**TG 18:1_19:1_20:2**

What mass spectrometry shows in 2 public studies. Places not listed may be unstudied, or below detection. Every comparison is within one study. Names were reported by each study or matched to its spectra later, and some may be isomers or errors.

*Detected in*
Angus cells (Canis lupus familiaris)  1 study
C2 cells (Canis lupus familiaris)  1 study
CML6M cells (Canis lupus familiaris)  1 study
CMT12 cells (Canis lupus familiaris)  1 study
CMT27 cells (Canis lupus familiaris)  1 study
Moresco cells (Canis lupus familiaris)  1 study
Yamane cells (Canis lupus familiaris)  1 study
MIA PaCa-2 cells (Homo sapiens)  1 study
PANC-1 cells (Homo sapiens)  1 study